# Proteins of mouse liver, pooled across control, acetaminophen overdose and Cnnm4 siRNA treatment [1-227 of 2276]

Whole liver from adult mice was lysed in urea/thiourea buffer and profiled by label-free proteomics. The animals were untreated controls or had received a 360 mg/kg acetaminophen overdose followed a day later by either a control siRNA or an siRNA against Cnnm4, a magnesium transporter of the cyclin M family. The samples are pooled here to describe what the liver contains, not how the treatments differ. Acetaminophen overdose damages hepatocytes through reactive metabolites that deplete glutathione, stress the endoplasmic reticulum and impair mitochondria.

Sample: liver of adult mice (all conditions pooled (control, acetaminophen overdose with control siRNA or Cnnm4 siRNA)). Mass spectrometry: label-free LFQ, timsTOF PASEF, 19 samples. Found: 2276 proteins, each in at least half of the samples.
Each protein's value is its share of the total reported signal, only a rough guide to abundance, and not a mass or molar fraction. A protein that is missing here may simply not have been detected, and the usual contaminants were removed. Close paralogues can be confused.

| gene name | name | amount (ppm) |
| --- | --- | --- |
| Gstp1 | Glutathione S-transferase P 1 | 31000 |
| Adh1 | Alcohol dehydrogenase 1 | 21000 |
| Hbb-b1 | Hemoglobin subunit beta-1 | 19000 |
| Cps1 | Carbamoyl-phosphate synthase [ammonia], mitochondrial | 17000 |
| Hba | Hemoglobin subunit alpha | 14000 |
| Atp5f1a | ATP synthase F(1) complex subunit alpha, mitochondrial | 14000 |
| Alb | Albumin | 9900 |
| Atp5f1b | ATP synthase F(1) complex catalytic subunit beta, mitochondrial | 9200 |
| Actb | Actin, cytoplasmic 1 | 9100 |
| Gapdh | Glyceraldehyde-3-phosphate dehydrogenase | 8400 |
| Eef1a1 | Elongation factor 1-alpha 1 | 8300 |
| Bhmt | Betaine--homocysteine S-methyltransferase 1 | 8000 |
| Aldob | Fructose-bisphosphate aldolase B | 7600 |
| Gsta3 | Glutathione S-transferase A3 | 7600 |
| H3c2 | Histone H3.2 | 7500 |
| Aldh2 | Aldehyde dehydrogenase, mitochondrial | 7500 |
| Hist1h2bp/H2bc4/H2bc18/… | Histone H2B type 1-P | 7300 |
| Acaa2 | 3-ketoacyl-CoA thiolase, mitochondrial | 6900 |
| Mat1a | S-adenosylmethionine synthase isoform type-1 | 5700 |
| Arg1 | Arginase-1 | 5500 |
| Ass1 | Argininosuccinate synthase | 5100 |
| Tubb4b/Tubb4a | Tubulin beta-4B chain | 4900 |
| H4c1 | Histone H4 | 4800 |
| Gnmt | Glycine N-methyltransferase | 4700 |
| P4hb | Protein disulfide-isomerase | 4600 |
| Glud1 | Glutamate dehydrogenase 1, mitochondrial | 4200 |
| Ca3 | Carbonic anhydrase 3 | 4200 |
| Gstm1 | Glutathione S-transferase Mu 1 | 4200 |
| Ahcy | Adenosylhomocysteinase | 4000 |
| Cat | Catalase | 4000 |
| Hmgcs2 | Hydroxymethylglutaryl-CoA synthase, mitochondrial | 3900 |
| Eno1 | Alpha-enolase | 3800 |
| Hspa5 | Endoplasmic reticulum chaperone BiP | 3800 |
| Fbp1 | Fructose-1,6-bisphosphatase 1 | 3700 |
| Acaa1b | 3-ketoacyl-CoA thiolase B, peroxisomal | 3700 |
| Acat1 | Acetyl-CoA acetyltransferase, mitochondrial | 3500 |
| Aldh1a1 | Aldehyde dehydrogenase 1A1 | 3400 |
| Rpl4 | Large ribosomal subunit protein uL4 | 3300 |
| Hspd1 | 60 kDa heat shock protein, mitochondrial | 3200 |
| Rps17 | Small ribosomal subunit protein eS17 | 3200 |
| Selenbp2 | Selenium-binding protein 2 | 3200 |
| Prdx6 | Peroxiredoxin-6 | 3100 |
| Aldh1l1 | Cytosolic 10-formyltetrahydrofolate dehydrogenase | 3000 |
| Atp5po | ATP synthase peripheral stalk subunit OSCP, mitochondrial | 3000 |
| Ehhadh | Peroxisomal bifunctional enzyme | 3000 |
| Mtco2 | Cytochrome c oxidase subunit 2 | 2900 |
| Otc | Ornithine transcarbamylase, mitochondrial | 2900 |
| Hgd | Homogentisate 1,2-dioxygenase | 2900 |
| Ldha | L-lactate dehydrogenase A chain | 2900 |
| Akr1c6 | Estradiol 17 beta-dehydrogenase 5 | 2900 |
| Ephx2 | Bifunctional epoxide hydrolase 2 | 2900 |
| Rplp0 | Large ribosomal subunit protein uL10 | 2900 |
| Hspa8 | Heat shock cognate 71 kDa protein | 2800 |
| Got2 | Aspartate aminotransferase, mitochondrial | 2700 |
| Rps18 | Small ribosomal subunit protein uS13 | 2700 |
| Hadhb | Trifunctional enzyme subunit beta, mitochondrial | 2700 |
| Pzp | Pregnancy zone protein | 2600 |
| Hsp90ab1 | Heat shock protein HSP 90-beta | 2600 |
| Scp2 | Sterol carrier protein 2 | 2600 |
| Pc | Pyruvate carboxylase, mitochondrial | 2600 |
| Uox | Uricase | 2500 |
| Mgst1 | Microsomal glutathione S-transferase 1 | 2400 |
| Hacl1 | 2-hydroxyacyl-CoA lyase 1 | 2400 |
| Tkfc | Triokinase/FMN cyclase | 2400 |
| Rpsa | Small ribosomal subunit protein uS2 | 2400 |
| Hpd | 4-hydroxyphenylpyruvate dioxygenase | 2400 |
| Ndrg2 | Protein NDRG2 | 2400 |
| Rgn | Regucalcin | 2300 |
| Fabp1 | Fatty acid-binding protein, liver | 2300 |
| Acads | Short-chain specific acyl-CoA dehydrogenase, mitochondrial | 2300 |
| Sord | Sorbitol dehydrogenase | 2300 |
| Krt18 | Keratin, type I cytoskeletal 18 | 2300 |
| Etfa | Electron transfer flavoprotein subunit alpha, mitochondrial | 2300 |
| Mdh1 | Malate dehydrogenase, cytoplasmic | 2300 |
| Csad | Cysteine sulfinic acid decarboxylase | 2200 |
| Pgk1 | Phosphoglycerate kinase 1 | 2200 |
| Hsd17b10 | 3-hydroxyacyl-CoA dehydrogenase type-2 | 2200 |
| Hadha | Trifunctional enzyme subunit alpha, mitochondrial | 2100 |
| Fah | Fumarylacetoacetase | 2100 |
| Asl | Argininosuccinate lyase | 2100 |
| Etfdh | Electron transfer flavoprotein-ubiquinone oxidoreductase, mitochondrial | 2100 |
| Gpd1 | Glycerol-3-phosphate dehydrogenase [NAD(+)], cytoplasmic | 2100 |
| Decr1 | 2,4-dienoyl-CoA reductase [(3E)-enoyl-CoA-producing], mitochondrial | 2000 |
| Tuba1c/Tuba8 | Tubulin alpha-1C chain | 2000 |
| Echs1 | Enoyl-CoA hydratase, mitochondrial | 2000 |
| Pygl | Glycogen phosphorylase, liver form | 2000 |
| Sardh | Sarcosine dehydrogenase, mitochondrial | 2000 |
| Akr1a1 | Aldo-keto reductase family 1 member A1 | 2000 |
| Suclg2 | Succinate--CoA ligase [GDP-forming] subunit beta, mitochondrial | 2000 |
| Uqcrc2 | Cytochrome b-c1 complex subunit 2, mitochondrial | 2000 |
| Prdx1 | Peroxiredoxin-1 | 2000 |
| Slc25a5 | ADP/ATP translocase 2 | 2000 |
| Hpx | Hemopexin | 1900 |
| Dmgdh | Dimethylglycine dehydrogenase, mitochondrial | 1900 |
| Gpx1 | Glutathione peroxidase 1 | 1900 |
| Acox1 | Peroxisomal acyl-coenzyme A oxidase 1 | 1900 |
| Rpn1 | Dolichyl-diphosphooligosaccharide--protein glycosyltransferase subunit 1 | 1900 |
| Tf | Serotransferrin | 1900 |
| Hibadh | 3-hydroxyisobutyrate dehydrogenase, mitochondrial | 1900 |
| Hsp90b1 | Endoplasmin | 1900 |
| Cyb5a | Cytochrome b5 | 1900 |
| Zc3hav1 | Zinc finger CCCH-type antiviral protein 1 | 1800 |
| Glyat | Glycine N-acyltransferase | 1800 |
| Rplp2 | Large ribosomal subunit protein P2 | 1800 |
| Vcp | Transitional endoplasmic reticulum ATPase | 1800 |
| Gstz1 | Maleylacetoacetate isomerase | 1800 |
| Mdh2 | Malate dehydrogenase, mitochondrial | 1800 |
| Sod1 | Superoxide dismutase [Cu-Zn] | 1800 |
| Hnrnpk | Heterogeneous nuclear ribonucleoprotein K | 1800 |
| Hspa9 | Stress-70 protein, mitochondrial | 1700 |
| Cyb5r3 | NADH-cytochrome b5 reductase 3 | 1700 |
| Mup6/Mup11/Mup18/… | Major urinary protein 6 | 1700 |
| Lap3 | Cytosol aminopeptidase | 1700 |
| Vdac1 | Non-selective voltage-gated ion channel VDAC1 | 1700 |
| Acat2 | Acetyl-CoA acetyltransferase, cytosolic | 1700 |
| Ces3a | Carboxylesterase 3A | 1600 |
| Cox4i1 | Cytochrome c oxidase subunit 4 isoform 1, mitochondrial | 1600 |
| Dld | Dihydrolipoyl dehydrogenase, mitochondrial | 1600 |
| H2ac20/Hist2h2aa1 | Histone H2A type 2-C | 1600 |
| Aco2 | Aconitate hydratase, mitochondrial | 1600 |
| Got1 | Aspartate aminotransferase, cytoplasmic | 1600 |
| Suclg1 | Succinate--CoA ligase [ADP/GDP-forming] subunit alpha, mitochondrial | 1600 |
| Acsl1 | Long-chain-fatty-acid--CoA ligase 1 | 1600 |
| Idh1 | Isocitrate dehydrogenase [NADP] cytoplasmic | 1500 |
| Rpl21 | Large ribosomal subunit protein eL21 | 1500 |
| Aldh7a1 | Alpha-aminoadipic semialdehyde dehydrogenase | 1500 |
| Nme2 | Nucleoside diphosphate kinase B | 1500 |
| Eif4a1 | Eukaryotic initiation factor 4A-I | 1500 |
| Cox6c | Cytochrome c oxidase subunit 6C | 1500 |
| Naca | Nascent polypeptide-associated complex subunit alpha | 1500 |
| Serpina3k | Serine protease inhibitor A3K | 1500 |
| Acsm1 | Acyl-coenzyme A synthetase ACSM1, mitochondrial | 1400 |
| Etfb | Electron transfer flavoprotein subunit beta | 1400 |
| Aldh6a1 | Methylmalonate-semialdehyde/malonate-semialdehyde dehydrogenase [acylating], mitochondrial | 1400 |
| Rida | 2-iminobutanoate/2-iminopropanoate deaminase | 1400 |
| Hsd17b13 | 17-beta-hydroxysteroid dehydrogenase 13 | 1400 |
| Cycs | Cytochrome c, somatic | 1400 |
| Rpl23 | Large ribosomal subunit protein uL14 | 1400 |
| Cyc1 | Cytochrome c1, heme protein, mitochondrial | 1400 |
| Inmt | Indolethylamine N-methyltransferase | 1400 |
| Tmt1b | Thiol S-methyltransferase TMT1B | 1400 |
| Tkt | Transketolase | 1400 |
| Pgrmc1 | Membrane-associated progesterone receptor component 1 | 1400 |
| Pdia3 | Protein disulfide-isomerase A3 | 1400 |
| Fgg | Fibrinogen gamma chain | 1400 |
| Gsto1 | Glutathione S-transferase omega-1 | 1400 |
| Hsp90aa1 | Heat shock protein HSP 90-alpha | 1400 |
| Por | NADPH--cytochrome P450 reductase | 1400 |
| Ugt1a1 | UDP-glucuronosyltransferase 1A1 | 1400 |
| Vdac2 | Non-selective voltage-gated ion channel VDAC2 | 1300 |
| Rpl9 | Large ribosomal subunit protein uL6 | 1300 |
| Calr | Calreticulin | 1300 |
| Pck1 | Phosphoenolpyruvate carboxykinase, cytosolic [GTP] | 1300 |
| Hadh | Hydroxyacyl-coenzyme A dehydrogenase, mitochondrial | 1300 |
| Hsd17b4 | Peroxisomal multifunctional enzyme type 2 | 1300 |
| Keg1 | Glycine N-acyltransferase-like protein Keg1 | 1300 |
| Adh5 | Alcohol dehydrogenase class-3 | 1300 |
| Ppa1 | Inorganic pyrophosphatase | 1300 |
| Tpi1 | Triosephosphate isomerase | 1300 |
| Acadm | Medium-chain specific acyl-CoA dehydrogenase, mitochondrial | 1300 |
| Sult1a1 | Sulfotransferase 1A1 | 1300 |
| Krt8 | Keratin, type II cytoskeletal 8 | 1300 |
| Uroc1 | Urocanate hydratase | 1300 |
| Ces1d | Carboxylesterase 1D | 1300 |
| Aass | Alpha-aminoadipic semialdehyde synthase, mitochondrial | 1300 |
| Adk | Adenosine kinase | 1300 |
| Slc27a2 | Long-chain fatty acid transport protein 2 | 1300 |
| Lta4h | Leukotriene A-4 hydrolase | 1300 |
| Ugt2b17 | UDP-glucuronosyltransferase 2B17 | 1200 |
| Vdac3 | Non-selective voltage-gated ion channel VDAC3 | 1200 |
| Fh | Fumarate hydratase, mitochondrial | 1200 |
| Ebp | 3-beta-hydroxysteroid-Delta(8),Delta(7)-isomerase | 1200 |
| Atp5pd | ATP synthase peripheral stalk subunit d, mitochondrial | 1200 |
| Ddt | D-dopachrome decarboxylase | 1200 |
| Cyp2f2 | Cytochrome P450 2F2 | 1200 |
| Eef2 | Elongation factor 2 | 1200 |
| Atp5f1c | ATP synthase F(1) complex subunit gamma, mitochondrial | 1200 |
| Aldh4a1 | Delta-1-pyrroline-5-carboxylate dehydrogenase, mitochondrial | 1200 |
| Ephx1 | Epoxide hydrolase 1 | 1200 |
| Cyp2d26 | Cytochrome P450 2D26 | 1100 |
| Fga | Fibrinogen alpha chain | 1100 |
| Cth | Cystathionine gamma-lyase | 1100 |
| Nipsnap1 | Protein NipSnap homolog 1 | 1100 |
| Atp5mg | ATP synthase F(0) complex subunit g, mitochondrial | 1100 |
| Slc25a13 | Electrogenic aspartate/glutamate antiporter SLC25A13, mitochondrial | 1100 |
| Ran | GTP-binding nuclear protein Ran | 1100 |
| Ppia | Peptidyl-prolyl cis-trans isomerase A | 1100 |
| Bdh1 | D-beta-hydroxybutyrate dehydrogenase, mitochondrial | 1100 |
| Acsf2 | Medium-chain acyl-CoA ligase ACSF2, mitochondrial | 1100 |
| Rps15 | Small ribosomal subunit protein uS19 | 1100 |
| Uqcrc1 | Cytochrome b-c1 complex subunit 1, mitochondrial | 1100 |
| Calm3/Calm2/Calm1/… | Calmodulin-3 | 1100 |
| Aldh9a1 | 4-trimethylaminobutyraldehyde dehydrogenase | 1100 |
| Aldh8a1 | 2-aminomuconic semialdehyde dehydrogenase | 1100 |
| Qdpr | Dihydropteridine reductase | 1100 |
| Abat | 4-aminobutyrate aminotransferase, mitochondrial | 1100 |
| Pklr | Pyruvate kinase PKLR | 1100 |
| Apoa1 | Apolipoprotein A-I | 1100 |
| Slc25a3 | Solute carrier family 25 member 3 | 1000 |
| Dlst | Dihydrolipoyllysine-residue succinyltransferase component of 2-oxoglutarate dehydrogenase complex, mitochondrial | 1000 |
| Ywhae | 14-3-3 protein epsilon | 1000 |
| Ftcd | Formimidoyltransferase-cyclodeaminase | 1000 |
| Grhpr | Glyoxylate reductase/hydroxypyruvate reductase | 1000 |
| Mug1 | Murinoglobulin-1 | 1000 |
| Pah | Phenylalanine-4-hydroxylase | 1000 |
| Akr1c13 | Aldo-keto reductase family 1 member C13 | 1000 |
| Mthfd1 | C-1-tetrahydrofolate synthase, cytoplasmic | 1000 |
| Glo1 | Lactoylglutathione lyase | 1000 |
| Rps27a/Uba52/Ubb/… | Ubiquitin-ribosomal protein eS31 fusion protein | 1000 |
| Aifm1 | Apoptosis-inducing factor 1, mitochondrial | 1000 |
| Hp | Haptoglobin | 1000 |
| Nudt7 | Peroxisomal coenzyme A diphosphatase NUDT7 | 1000 |
| Rpl38 | Large ribosomal subunit protein eL38 | 1000 |
| Gdi2 | Rab GDP dissociation inhibitor beta | 1000 |
| Serpina3n | Serine protease inhibitor A3N | 1000 |
| Hmgcl | Hydroxymethylglutaryl-CoA lyase, mitochondrial | 990 |
| Serpina1c | Alpha-1-antitrypsin 1-3 | 990 |
| Rpl7a | Large ribosomal subunit protein eL8 | 990 |
| Ces3b | Carboxylesterase 3B | 970 |
| Acadvl | Very long-chain specific acyl-CoA dehydrogenase, mitochondrial | 970 |
| Cyp4a14 | Cytochrome P450 4A14 | 960 |
| Aadac | Arylacetamide deacetylase | 950 |
| Esd | S-formylglutathione hydrolase | 950 |
| Phb2 | Prohibitin-2 | 950 |
| Acadl | Long-chain specific acyl-CoA dehydrogenase, mitochondrial | 940 |
| Abhd14b | Putative protein-lysine deacylase ABHD14B | 940 |
| Fmo5 | Flavin-containing monooxygenase 5 | 940 |

Near the top are hepatocyte enzymes: alcohol and aldehyde dehydrogenases, the urea cycle enzymes carbamoyl-phosphate synthase, ornithine transcarbamylase, argininosuccinate synthase and arginase, and methionine-cycle enzymes such as Bhmt, Mat1a, Gnmt and Ahcy. Several glutathione S-transferases, led by Gstp1, are also prominent, along with mitochondrial ATP synthase subunits. Hemoglobin chains rank high because liver tissue retains blood.